# Homo sapiens HS6ST1 (Heparan-sulfate 6-O-sulfotransferase 1) [O60243]

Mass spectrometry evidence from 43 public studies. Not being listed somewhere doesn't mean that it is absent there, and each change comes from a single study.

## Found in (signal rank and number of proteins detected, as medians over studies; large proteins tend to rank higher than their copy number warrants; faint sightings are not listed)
* lens capsule [no. 220 of 700 (2 studies, 160 to 280)]
* cerebrospinal fluid [no. 740 of 1300 (3 studies, 670 to 910)]
* aqueous humor [no. 860 of 1500 (2 studies, 660 to 1100)]
* pancreatic islets [no. 3200 of 6900 (1 study)]
* medulloblastoma [no. 4100 of 8200 (1 study)]
* medulloblastoma tumor [no. 4200 of 8300 (1 study)]
* iPSC-derived neuronal cells [no. 4600 of 7600 (1 study)]
* induced pluripotent stem cells [no. 4500 of 7300 (1 study)]
* germinal vesicle oocytes [no. 4200 of 6000 (1 study)]
* Merkel cell carcinoma xenograft tumor (Homo sapiens with Mus musculus) [no. 6100 of 11000 (1 study)]
* iPSC-derived dopaminergic neurons [no. 5600 of 8800 (1 study)]
* A549 cells [no. 5600 of 7900 (1 study)]
* NCI-H660 cells [no. 6600 of 9500 (1 study)]
* iPSC-derived cardiomyocytes [no. 7300 of 11000 (1 study)]

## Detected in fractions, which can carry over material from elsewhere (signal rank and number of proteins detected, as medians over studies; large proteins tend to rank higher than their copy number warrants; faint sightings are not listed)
* colorectal cancer organoids, culture medium [no. 460 of 3700 (1 study)]
* HCC4018 cells, culture medium [no. 420 of 1500 (1 study)]
* PC-3 cells, extracellular vesicles [no. 1100 of 3600 (1 study)]

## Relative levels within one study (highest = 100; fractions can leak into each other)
* CAL-51 cells 100, MCF7 cells 79, BT-20 cells 70, HCC1143 cells 70, down to HCC38 cells 44
* BE-13 cells 100, PEER cells 90, MOLT-13 cells 83, ALL-SIL cells 78, down to MN-60 cells 13
* NCI-H1437 cells culture medium 100, NCI-H1975 cells culture medium 18, NCI-H23 cells culture medium 13

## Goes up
* day 70 vs day 0 of differentiation [human cerebral organoids derived from stem cells]: 1.7x (n=4)
* day 120 vs day 0 of differentiation [human cerebral organoids derived from stem cells]: 1.9x (n=4)
* microsatellite stable colorectal cancer vs healthy colon [newly synthesized secreted proteins in culture medium of patient-derived colon organoids]: 5.1x (n=3)
* cortical organoids (IDMA medium) vs undifferentiated iPSCs [10-week cortical organoids differentiated from human induced pluripotent stem cells vs human induced pluripotent stem cells (UCLiOO017-A-1 line)]: 2.2x (n=3)
* cortical organoids (BrainPhys medium) vs undifferentiated iPSCs [10-week cortical organoids differentiated from human induced pluripotent stem cells vs human induced pluripotent stem cells (UCLiOO017-A-1 line)]: 2.3x (n=3)
* DMAG-17 (3 days) vs untreated [proliferative early-passage human IMR90 lung fibroblasts]: 3.2x (n=3)
* Ngn2-induced neurons (18 days) vs hiPSCs [human hiPSC-derived Ngn2-induced neurons vs human hiPSCs]: 4.5x (n=2)
* day 12 vs day 0 of neuronal differentiation [H9 human embryonic stem cells differentiating into induced neurons by NGN2 induction]: 1.6x (n=2)
* day 7 of neuronal induction vs undifferentiated iPSCs [human iPSC-derived cells carrying doxycycline-inducible NGN2, cultured feeder-free]: 2.5x (n=3)
* day 14 of neuronal induction vs undifferentiated iPSCs [human iPSC-derived cells carrying doxycycline-inducible NGN2, cultured feeder-free]: 3.6x (n=3)
* day 7 of neuronal differentiation vs undifferentiated iPSCs [human KOLF2.1J iPSCs differentiated into neurons in culture]: 3.4x (n=5)
* day 21 of neuronal differentiation vs undifferentiated iPSCs [human KOLF2.1J iPSCs differentiated into neurons in culture]: 3.9x (n=5)
* day 28 of neuronal differentiation vs undifferentiated iPSCs [human KOLF2.1J iPSCs differentiated into neurons in culture]: 3.8x (n=5)
* day 7 of differentiation vs day 0 iPSCs [human Ff-I01 iPSCs differentiated into hepatocyte-like cells in 2D culture]: 2.4x (n=3)
* day 9 of differentiation vs day 0 iPSCs [human Ff-I01 iPSCs differentiated into hepatocyte-like cells in 2D culture]: 2.3x (n=3)
* day 11 of differentiation vs day 0 iPSCs [human Ff-I01 iPSCs differentiated into hepatocyte-like cells in 2D culture]: 2.3x (n=3)
* day 13 of differentiation vs day 0 iPSCs [human Ff-I01 iPSCs differentiated into hepatocyte-like cells in 2D culture]: 2.1x (n=3)
* 10 nM R1881 vs ethanol vehicle [human LNCaP cells grown in charcoal-stripped serum medium]: quantified only in R1881 (n=3)
* squamous cell carcinoma vs adenocarcinoma [early-stage non-small cell lung cancer tumours]: 1.4x (n=32)
* day 3 vs day 0 of neuronal induction, 2D culture [human ReNcell neural stem cells differentiated into neurons]: 3.8x (n=2)
* day 8 vs day 0 of neuronal induction, 2D culture [human ReNcell neural stem cells differentiated into neurons]: 3.3x (n=2)
* day 18 vs day 0 of neuronal induction, 2D culture [human ReNcell neural stem cells differentiated into neurons]: 2.5x (n=2)
* day 3 vs day 0 of neuronal induction, 3D culture [human ReNcell neural stem cells differentiated into neurons]: 1.7x (n=2)
* day 18 vs day 0 of neuronal induction, 3D culture [human ReNcell neural stem cells differentiated into neurons]: 2.1x (n=2)
* CTCF degradation by IAA (48 h) vs untreated [human SEM B-cell acute lymphoblastic leukemia cells carrying an auxin-inducible degron on CTCF]: 1.3x (n=3)
* differentiation for 10 days vs undifferentiated, wild type [human SH-SY5Y neuroblastoma cells]: 1.9x (n=3)
* 2% DMSO vs N2B27 medium without DMSO [human naive pluripotent stem cells differentiated in 2D culture toward trophectoderm]: 1.6x
* 1 nM R1881 for 28 h vs DMSO [human VCaP prostate cancer cells after 2 days in hormone-deprived medium]: quantified only in R1881 28 h (n=3)

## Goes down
* embryoid body differentiation vs undifferentiated stem cells [embryoid bodies differentiated from human HS980 embryonic stem cells vs human HS980 embryonic stem cells]: 1.6x (n=3)
* day 4 vs day 0 of neuronal differentiation [H9 human embryonic stem cells differentiating into induced neurons by NGN2 induction]: 1.6x (n=2)
* iPSC-derived endothelial cells (day 21) vs undifferentiated iPSCs [human iPSC-derived endothelial cells vs human induced pluripotent stem cells]: quantified only in iPSC (n=3)
* tamoxifen-resistant (TAMR) vs parental, both serum-starved and unstimulated [human MCF7 breast cancer cells]: quantified only in parental 0 min (n=3)

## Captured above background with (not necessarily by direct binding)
* nanoparticle set A enrichment vs no nanoparticles [human cerebrospinal fluid peptides in the flow-through of mixed-mode anion exchange glycopeptide enrichment]: 7.1x (n=2)
* biotinylated glycoproteins vs non-biotinylated background, TECPR2 mutant cells [culture medium of human 293T cells]: quantified only in MUT secretome (n=4)

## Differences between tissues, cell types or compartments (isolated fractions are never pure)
* islets vs exocrine tissue, non-pregnant [Homo sapiens]: 2x higher (n=6)

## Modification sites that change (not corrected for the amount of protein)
* S280 phosphorylation (O60243): brigatinib (2.5 µM, 1 h) vs untreated [human OVCAR-8 ovarian cancer cells]: 3.8x lower (n=3)
* S280 phosphorylation (O60243): brigatinib (2.5 µM, 24 h) vs untreated [human OVCAR-8 ovarian cancer cells]: 4.2x lower (n=3)